CID11 – Polyadenylate-binding protein-interacting protein 11, Arabidopsis thaliana

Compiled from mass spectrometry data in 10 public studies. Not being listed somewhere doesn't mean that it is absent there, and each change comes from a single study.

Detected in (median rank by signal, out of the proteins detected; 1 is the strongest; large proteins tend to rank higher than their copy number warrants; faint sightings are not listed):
dry seed	#310 of 2800 (1 study)
seed	#1400 of 7800 (1 study)
whole plant	#2100 of 4900 (3 studies, 1200 to 3200)
root	#3300 of 7600 (3 studies, 3000 to 4100)

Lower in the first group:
Arabidopsis thaliana plants | carbon starvation vs control with carbon, in atg7 knockout | 3.6× (n=4)

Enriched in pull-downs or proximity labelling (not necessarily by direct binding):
oligo(dT) RNA interactome capture pull-downs from leaves of mature Arabidopsis thaliana Col-0 plants | UV crosslinked vs non-crosslinked oligo(dT) capture | quantified only in UV crosslinked (n=4)
click-enriched newly synthesized proteins from Arabidopsis thaliana seedlings | AHA-labelled click enrichment vs no-AHA control | 4.8× (n=4)